**Rufy1, RUN and FYVE domain-containing protein 1 in Mus musculus**

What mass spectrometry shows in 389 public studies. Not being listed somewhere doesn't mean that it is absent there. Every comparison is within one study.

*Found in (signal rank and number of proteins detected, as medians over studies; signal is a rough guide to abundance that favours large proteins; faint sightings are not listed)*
full-grown oocytes  no. 92 of 3200 (2 studies, 86 to 98)
late 2-cell embryo  no. 140 of 5200 (2 studies, 93 to 180)
late 1-cell embryo  no. 140 of 5200 (2 studies, 100 to 180)
germinal vesicle oocytes  no. 120 of 3800 (2 studies, 110 to 130)
8-cell embryo  no. 100 of 1900 (4 studies, 81 to 120)
morula  no. 120 of 2400 (4 studies, 89 to 380)
MII oocytes  no. 150 of 3800 (4 studies, 93 to 190)
1-cell embryo  no. 110 of 2000 (2 studies, 96 to 130)
4-cell embryo  no. 110 of 1700 (4 studies, 87 to 120)
2-cell embryo  no. 120 of 1800 (2 studies, 100 to 140)
metaphase II oocytes  no. 120 of 1600 (1 study)
oocytes  no. 170 of 2000 (7 studies, 67 to 1500)
blastocyst  no. 230 of 3100 (4 studies, 220 to 680)
mini-oocytes  no. 380 of 6000 (1 study)
oocytes and preimplantation embryos  no. 290 of 2600 (1 study)
B cells  no. 1100 of 6000 (3 studies, 930 to 1200)
spleen B cells  no. 1200 of 5900 (2 studies)
glomeruli  no. 1500 of 9700 (1 study)
preosteoclasts  no. 1200 of 5600 (1 study)
liver sinusoidal endothelial cells  no. 1300 of 6500 (1 study)
Hoxb8-derived macrophages  no. 1200 of 5100 (2 studies, 920 to 1500)
activated B cells  no. 1500 of 7800 (2 studies, 1300 to 1700)
cortical GFP-negative cells  no. 1200 of 4700 (1 study)
MutuDC cells  no. 1400 of 6400 (1 study)
bone marrow-derived macrophages  no. 1300 of 5600 (10 studies, middle half 1300 to 1700)
Paneth cells (Mus musculus with Salmonella enterica)  no. 1200 of 4600 (1 study)
peritoneal mast cells  no. 1300 of 4700 (1 study)
peritoneal exudate cells  no. 1300 of 4700 (1 study)
Paneth cells  no. 1200 of 4600 (1 study)
B16 cells  no. 1400 of 5600 (1 study)
peritoneal macrophages  no. 1600 of 6800 (1 study)
B16-F10 cells  no. 1700 of 7400 (1 study)
bone marrow monocytes  no. 1200 of 4100 (1 study)
N9 microglia  no. 1600 of 6300 (1 study)
macrophages  no. 1500 of 5500 (2 studies, 1200 to 1800)
marginal zone B cells  no. 1400 of 4900 (1 study)
splenic marginal zone B cells  no. 1400 of 4900 (1 study)
kidney glomerulus  no. 2000 of 8800 (1 study)
heart left ventricle  no. 1400 of 4600 (4 studies, 960 to 2000)
spinal cord macrophages  no. 2000 of 8400 (1 study)
liver endothelial cells  no. 1400 of 4100 (1 study)
MIN6 cells  no. 1600 of 5600 (2 studies, 1500 to 1800)
kidney tubules  no. 1700 of 6100 (2 studies, 1300 to 2200)
IMG microglial cells  no. 2000 of 7700 (2 studies, 1700 to 2300)
Th17 cells  no. 1800 of 6000 (1 study)
lung tumor  no. 1700 of 5500 (1 study)
gonadal white adipocytes  no. 2000 of 7600 (1 study)
pancreatic islets  no. 1900 of 7200 (4 studies, 1800 to 2500)
pancreas  no. 2000 of 7400 (2 studies, 1500 to 2500)
subcutaneous adipose tissue  no. 2100 of 8700 (1 study)
ovary  no. 1900 of 6900 (2 studies, 1200 to 2700)
blood progenitor cells  no. 2100 of 8300 (1 study)
nucleus pulposus  no. 1500 of 4300 (1 study)
immortalized macrophages  no. 1700 of 4900 (1 study)
blood myeloid cells  no. 1900 of 6000 (1 study)
C2C12 cells  no. 1900 of 6100 (2 studies, 1700 to 2000)
right atrium  no. 1800 of 5500 (2 studies, 1700 to 1900)
cultured microglia  no. 2000 of 7000 (1 study)
gastric epithelial cells  no. 1600 of 4400 (1 study)
AML cells  no. 1800 of 5600 (1 study)
mast cells  no. 2000 of 6600 (1 study)
synovial fluid cells  no. 1400 of 3100 (1 study)
RAW264.7 cells  no. 1800 of 5100 (4 studies, 1500 to 2000)
submandibular gland  no. 1500 of 3900 (1 study)
alveolar type 2 cells  no. 1500 of 3700 (1 study)
diaphragm  no. 1900 of 6100 (1 study)
left atrium  no. 1800 of 5300 (2 studies, 1700 to 1900)
spleen  no. 2000 of 6300 (12 studies, middle half 1500 to 2300)
gastrocnemius muscle  no. 1700 of 4700 (2 studies, 1200 to 2200)
left ventricle  no. 1800 of 4900 (3 studies, 1100 to 2100)
bone marrow  no. 2200 of 7600 (2 studies, 1700 to 2700)
skin fibroblasts  no. 1900 of 5400 (1 study)
stomach  no. 2200 of 7700 (3 studies, 1900 to 2500)
activated CD4+ T cells  no. 1800 of 4600 (2 studies, 1100 to 2400)
bone marrow neutrophils  no. 1600 of 4000 (3 studies, 1300 to 2500)
microglia  no. 2000 of 6000 (9 studies, middle half 1800 to 2700)
NIH-3T3 cells  no. 2000 of 5700 (5 studies, 1100 to 2800)
reticulocytes  no. 1300 of 2500 (1 study)
osteoclasts  no. 1600 of 3400 (1 study)
lung neutrophils  no. 1700 of 4000 (2 studies, 1500 to 1900)
astrocytes  no. 2300 of 6800 (2 studies, 1400 to 3100)
sublingual gland  no. 1700 of 3900 (1 study)
thalamus  no. 2600 of 8800 (1 study)
colon  no. 2200 of 6100 (6 studies, 1600 to 5700)
glomerular endothelial cells  no. 1700 of 4000 (1 study)
forebrain  no. 2400 of 7600 (1 study)
liver-recruited macrophages  no. 1900 of 4600 (1 study)
glomerulus  no. 2200 of 6100 (3 studies, 2100 to 2200)
NSC-34 cells  no. 2200 of 6300 (1 study)
kidney  no. 2100 of 5700 (21 studies, middle half 1800 to 2400)
splenic red pulp macrophages  no. 2300 of 6400 (1 study)
immortalized bone marrow-derived macrophages  no. 1900 of 4400 (5 studies, 1800 to 2900)
dorsal root ganglion macrophages  no. 1300 of 1900 (1 study)
bone marrow-derived dendritic cells  no. 1600 of 2900 (2 studies, 1500 to 1700)
visceral adipose tissue  no. 2400 of 6400 (2 studies, 2100 to 2600)
bone marrow-derived dendritic cells (Mus musculus with Murine coronavirus)  no. 1500 of 2600 (1 study)
cortical astrocytes  no. 2400 of 6500 (1 study)
large intestine  no. 2600 of 7300 (1 study)
heart  no. 1900 of 4200 (17 studies, middle half 1600 to 2300)
right ventricle  no. 2100 of 4900 (3 studies, 1800 to 3400)
subcutaneous white adipose tissue  no. 2400 of 6100 (3 studies, 2300 to 3200)
colon epithelial cells  no. 2500 of 6800 (3 studies, 1900 to 2600)
lung  no. 2400 of 6000 (16 studies, middle half 2000 to 2600)
gonadal adipose tissue  no. 2500 of 6400 (1 study)
alveolar macrophages  no. 2000 of 4000 (1 study)
forearm bone  no. 2500 of 6400 (1 study)
J774A.1 cells  no. 2500 of 5900 (1 study)
femur  no. 2500 of 6200 (1 study)
muscle  no. 1900 of 3500 (1 study)
calvaria  no. 2200 of 4600 (1 study)
striatum  no. 2800 of 7200 (4 studies, 2400 to 3300)
intestine  no. 2800 of 7600 (3 studies, 2500 to 3300)
forebrain excitatory neurons  no. 2200 of 4700 (1 study)
sperm  no. 2200 of 4600 (2 studies, 1900 to 2600)
cardiomyocytes  no. 2500 of 5800 (2 studies, 1400 to 3600)
tenocytes  no. 2600 of 6200 (1 study)
liver  no. 2500 of 5700 (50 studies, middle half 2100 to 3100)
lens fiber cells  no. 1600 of 2300 (1 study)
mIMCD3 cells  no. 2500 of 5400 (1 study)
bone marrow inflammatory monocytes  no. 2700 of 6700 (1 study)
CD4+ T cells  no. 2800 of 7100 (5 studies, 2300 to 4900)
BV-2 cells  no. 2600 of 6100 (4 studies, 1600 to 3600)
E0771 cells  no. 2600 of 6000 (1 study)
podocytes  no. 2500 of 5500 (2 studies, 2400 to 2700)
MH22a cells  no. 2700 of 6300 (1 study)
soleus muscle  no. 2400 of 4900 (4 studies, 1300 to 2600)
muscle-tendon junction  no. 2000 of 3400 (1 study)
bEnd.3 cells  no. 2600 of 5300 (2 studies, 2100 to 3000)
skeletal muscle  no. 2200 of 3800 (7 studies, 1700 to 2800)
embryonic fibroblasts  no. 2900 of 6700 (15 studies, middle half 2700 to 4100)
dorsal root ganglion  no. 3100 of 7900 (3 studies, 2900 to 3500)
midbrain  no. 2500 of 5100 (1 study)
bone marrow pro/pre-B cells  no. 2300 of 4200 (1 study)
lung fibroblasts  no. 3000 of 7100 (1 study)
brown adipose tissue  no. 2600 of 5300 (4 studies, 2000 to 3900)
pelvis  no. 2800 of 6100 (1 study)
Hepa 1-6 cells  no. 3200 of 7800 (1 study)
retina  no. 3000 of 6700 (4 studies, 1700 to 4300)
hippocampus  no. 2900 of 6500 (11 studies, middle half 2700 to 4000)
lung adenocarcinoma cells  no. 2800 of 5500 (1 study)
thoracic aorta  no. 3300 of 7900 (1 study)
brain  no. 3100 of 6700 (19 studies, middle half 2600 to 4000)
nucleus accumbens  no. 2800 of 5400 (1 study)
hepatocytes  no. 3300 of 7100 (2 studies, 2800 to 3800)
blood basophils  no. 2400 of 3700 (1 study)
Th2 cells  no. 3300 of 7200 (1 study)
mesangial cells  no. 2300 of 3500 (1 study)
spleen T cells  no. 2200 of 3300 (1 study)
spinal cord stem cell cultures  no. 3400 of 7700 (1 study)
tendon  no. 2400 of 3600 (1 study)
small intestine epithelium  no. 2700 of 4900 (1 study)
aorta  no. 2700 of 4600 (2 studies, 2600 to 2700)
intestinal epithelial cells  no. 3400 of 7300 (1 study)
leukemia stem cells  no. 3100 of 6100 (2 studies, 1400 to 4800)
brain endothelial cells  no. 2800 of 4900 (4 studies, 1600 to 3200)
naive CD4+ T cells  no. 2500 of 3800 (1 study)
cerebral cortex  no. 3300 of 6600 (5 studies, 3200 to 4300)
kidney medullary cells  no. 2700 of 4200 (1 study)
fibroblasts  no. 3700 of 7900 (1 study)
cancer-associated fibroblasts  no. 3100 of 5500 (1 study)
proximal colon  no. 3200 of 5900 (1 study)
Hoxb8-derived neutrophils  no. 2600 of 3900 (1 study)
testis  no. 3700 of 7800 (4 studies, 2600 to 4900)
cecum  no. 2700 of 4200 (1 study)
cortical neurons (Mus musculus with West Nile virus)  no. 3000 of 4800 (1 study)
hepatoma cells  no. 3900 of 8600 (1 study)
pancreatic cancer cells  no. 3600 of 7100 (1 study)
small intestine  no. 3300 of 6000 (2 studies, 3000 to 3600)
somites  no. 3700 of 7500 (1 study)
natural killer cells  no. 3000 of 4600 (1 study)
CD8+ T cells  no. 3700 of 6900 (6 studies, 2800 to 4500)
ileum  no. 3400 of 6100 (1 study)
anterior presomitic mesoderm  no. 3800 of 7500 (1 study)
LLC cells  no. 3300 of 5500 (1 study)
distal colon  no. 3400 of 6000 (1 study)
Neuro-2a cells  no. 3800 of 7200 (2 studies)
cortical neurons  no. 3700 of 6700 (2 studies, 3000 to 4300)
epididymal white adipose tissue  no. 3500 of 6200 (3 studies, 2400 to 4000)
posterior presomitic mesoderm  no. 3900 of 7400 (1 study)
primary neurons  no. 4400 of 9200 (1 study)
colon (Mus musculus with Citrobacter rodentium)  no. 3200 of 4700 (1 study)
T cells  no. 3500 of 5700 (2 studies, 2500 to 4500)
spermatocytes  no. 3900 of 7000 (1 study)
hippocampal neurons  no. 4200 of 8000 (1 study)
hypothalamus  no. 3900 of 6700 (2 studies)
Hoxb8 progenitor cells  no. 3300 of 4800 (1 study)
lymph node T cells  no. 4000 of 7000 (1 study)
cerebellum  no. 4000 of 6700 (4 studies, 2500 to 4800)
cardiac outflow tract  no. 3900 of 6200 (1 study)
thymus  no. 4400 of 7900 (2 studies, 4200 to 4600)
prefrontal cortex  no. 4000 of 6200 (3 studies, 2700 to 4400)
ML-1 cells  no. 4300 of 7000 (1 study)
round spermatids  no. 4300 of 7000 (1 study)
adipose tissue  no. 4200 of 6500 (1 study)
primary myoblasts  no. 4000 of 6000 (1 study)
colon epithelium (Mus musculus with Citrobacter rodentium)  no. 4300 of 6300 (1 study)
embryo head  no. 4800 of 7400 (1 study)
spermatogonia  no. 5000 of 7300 (1 study)

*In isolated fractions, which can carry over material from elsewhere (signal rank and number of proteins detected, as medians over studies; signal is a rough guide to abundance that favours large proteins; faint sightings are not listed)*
MC38 cells, culture medium  no. 180 of 1800 (1 study)
bone marrow-derived macrophages, phagosomes  no. 200 of 2100 (1 study)
RAW264.7 cells, phagosomes  no. 550 of 2800 (1 study)
heart left ventricle, soluble fraction  no. 1100 of 5500 (1 study)
bone marrow, cytoplasm  no. 1600 of 7300 (1 study)
liver, cytoplasm  no. 1600 of 6600 (1 study)
bone marrow, membranes  no. 2100 of 8500 (1 study)
C2C12 cells, cytoplasm  no. 2100 of 6900 (1 study)
brain microvessels, microvascular fragments  no. 2500 of 9100 (1 study)

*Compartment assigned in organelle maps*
cytoplasm (UniProt gives early endosome membrane)  liver

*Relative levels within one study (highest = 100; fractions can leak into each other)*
glomerular endothelial cells 100, mesangial cells 54, podocytes 43
kidney 100, liver 75, brain 57
spleen 100, lung 41, kidney 23, thymus 10
late 2-cell embryo 100, 4-cell embryo 90, MII oocytes 85, morula 84, down to blastocyst 34
cultured microglia 100, BV-2 cells 61, microglia 50
kidney 100, liver 74, brain 56
spleen 100, lung 85, bone marrow 84, stomach 83, down to small intestine 39
paw skin 100, sciatic nerve 100, dorsal spinal cord 41, dorsal root ganglion 40
fractions of neural stem cells: cytosol 100, whole 81, nucleus 23
fractions of 4T1 cells: blebbisomes 100, large extracellular vesicles 60, small extracellular vesicles 48, 2800 g pellet 29

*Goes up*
Compound 27 Elovl1 inhibitor (7 days) vs vehicle [membrane fraction of bone marrow cells from INR leukemic mice co-cultured with bone marrow endothelial cells]: 1.8x (n=3)
Ctu1 knockout vs control, both with 50 nM rapamycin [mouse EPP2 pancreatic cancer cells with doxycycline-induced Cas9]: 1.5x (n=5)
Elp3 knockout vs control, both with 50 nM rapamycin [mouse EPP2 pancreatic cancer cells with doxycycline-induced Cas9]: 1.6x (n=5)
120 h vs 0 h [mouse embryonic stem cell-derived gastruloids]: 1.6x (n=3)
hepatocyte-specific HyD-LIR-Venus expression (Alb-Cre) vs HyD-LIR flox/flox control without Cre [livers of 5-week-old HyD-LIR flox/flox mice]: 1.4x
hepatocyte Tsc1 knockout with RagA GTP vs wild type [livers of adult female mice after 24 h fasting]: 1.4x (n=4)
450 mOsm/l medium vs 350 mOsm/l control, both at 37 °C [quiescent primary lung fibroblasts from mice, grown to confluence in culture]: 1.3x (n=2)
postnatal day 5 vs day 2 [oocytes isolated from mouse ovaries]: 3.6x (n=6)
postnatal day 10 vs day 5 [oocytes isolated from mouse ovaries]: 2x (n=6)
postnatal day 15 vs day 10 [oocytes isolated from mouse ovaries]: 2.2x (n=6)
24 h 2D culture of primary hepatocytes vs whole liver [primary hepatocytes isolated from liver of adult male C57BL/6NTac mice and 2D-cultured vs liver of adult male C57BL/6NTac mice]: 2.1x (n=8)
4 weeks vs 1 week of age [spleen of C57BL/6J mice]: 1.7x (n=10)

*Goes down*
LPS + IL-4 stimulation vs naive [primary B cells from mouse lymph nodes, activated in culture]: 2.6x (n=3)
LPS and IL-4 (24 h) vs naive [CD19+ B cells sorted from lymph nodes of adult C57BL/6 mice]: 1.6x (n=3)
TLR9 ligand added vs none, in wild-type B cells stimulated with anti-IgM and anti-CD40 [splenic CD23+ B cells from mice, purified and stimulated in vitro]: 1.6x (n=4)
TLR9 ligand added vs none, in Rock1 knockout B cells stimulated with anti-IgM and anti-CD40 [splenic CD23+ B cells from mice, purified and stimulated in vitro]: 1.5x (n=4)
anti-CD40 + IL-4 (40 h) vs naive [B cells purified from lymph nodes of adult C57BL/6 mice]: 1.9x (n=3)
anti-IgM (40 h) vs naive [B cells purified from lymph nodes of adult C57BL/6 mice]: 1.7x (n=3)
anti-IgM + anti-CD40 (40 h) vs naive [B cells purified from lymph nodes of adult C57BL/6 mice]: 2.2x (n=3)
anti-IgM + anti-CD40 + IL-4 (40 h) vs naive [B cells purified from lymph nodes of adult C57BL/6 mice]: 3.1x (n=3)
anti-IgM + IL-4 (40 h) vs naive [B cells purified from lymph nodes of adult C57BL/6 mice]: 2.9x (n=3)
blastocyst vs full-grown oocyte [blastocysts from C57BL/6J female x PWK/PhJ male mice, cultured in vitro from 8-cell embryos vs full-grown oocytes of C57BL/6J female mice]: 6.5x (n=2)
CRM12 C. rodentium-attached cells (6 dpi) vs uninfected [EpCAM+ colonic epithelial cells sorted from distal colon of C57BL/6 mice]: 1.4x (n=3)
CYLD-deficient vs wild-type, day 4 of reprogramming [mouse embryonic fibroblasts and early iPSC colonies during reprogramming with Yamanaka factors]: 1.7x (n=3)
day 3 vs day 0 of reprogramming, CYLD-deficient [mouse embryonic fibroblasts and early iPSC colonies during reprogramming with Yamanaka factors]: 1.6x (n=3)
heterozygous Chchd10 mutant knock-in vs wild type [heart tissue of mice]: 1.4x (n=4)
Rbm20 P635L knock-in vs wild type [NP-40 soluble fraction of left ventricles of 14-17 week old mice]: 1.4x (n=6)
Mycobacterium tuberculosis infection (MOI 5, 24 h) vs uninfected [J774.2 mouse macrophage cells]: 2x (n=3)
CDAHFD vs regular chow [liver of mice]: 1.9x (n=6)
4F mini-oocytes (day 21) vs in vivo fully grown oocytes [oocyte-like cells (mini-oocytes) induced in culture from mouse embryonic stem cells vs fully grown oocytes collected from ovaries of mice]: 5.4x (n=3)
8F mini-oocytes (day 21) vs in vivo fully grown oocytes [oocyte-like cells (mini-oocytes) induced in culture from mouse embryonic stem cells vs fully grown oocytes collected from ovaries of mice]: 5.4x (n=3)

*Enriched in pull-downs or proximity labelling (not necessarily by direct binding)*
LysoTag (L+) lysosome IP vs control (L-) IP [lysosome immunoprecipitates from liver of adult mice]: 43x (n=3)
TMEM192-3xHA anti-HA LysoIP vs untagged background, cells without human APOE [anti-HA lysosome immunoprecipitates from mouse Neuro-2a neuroblastoma cells]: 8.2x (n=3)
TMEM192-3xHA anti-HA LysoIP vs untagged background, cells expressing human APOE3 [anti-HA lysosome immunoprecipitates from mouse Neuro-2a neuroblastoma cells]: 10x (n=3)
TMEM192-3xHA anti-HA LysoIP vs untagged background, cells expressing human APOE4 [anti-HA lysosome immunoprecipitates from mouse Neuro-2a neuroblastoma cells]: 9x (n=3)

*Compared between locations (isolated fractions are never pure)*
GFP-positive interneurons vs GFP-negative cells, both sham [Mus musculus]: 3.1x lower (n=6)
kidney vs brain [Mus musculus]: 1.7x higher (n=2)
kidney vs brain [Mus musculus]: 1.8x higher (n=2)
kidney vs liver, ZT4 [Mus musculus nuclear extract]: 1.6x higher (n=3)
kidney vs liver, ZT7 [Mus musculus nuclear extract]: 2x higher (n=3)
kidney vs liver, ZT10 [Mus musculus nuclear extract]: 1.8x higher (n=3)
liver vs brain [Mus musculus]: 1.3x higher (n=2)
mesangial cells vs endothelial cells [Mus musculus]: 1.8x lower (n=5)
nucleus vs whole cell input [mouse neural stem cells]: 3.3x lower (n=4)
nucleus vs cytosol [mouse neural stem cells]: 4.4x lower (n=4)
pDC vs cDC1 [Mus musculus]: 2x higher (n=4)
pDC vs cDC2 [Mus musculus]: 2.1x higher (n=4)
podocytes vs endothelial cells [Mus musculus]: 2.3x lower (n=5)
thymus vs spleen [Mus musculus]: 11x lower (n=3)

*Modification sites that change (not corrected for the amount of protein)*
S52 phosphorylation (Q8BIJ7): day 3 vs day 1 after plating, wild-type Erk1 [mouse NIH3T3 cell clones stably expressing human Erk1]: 2x lower (n=3)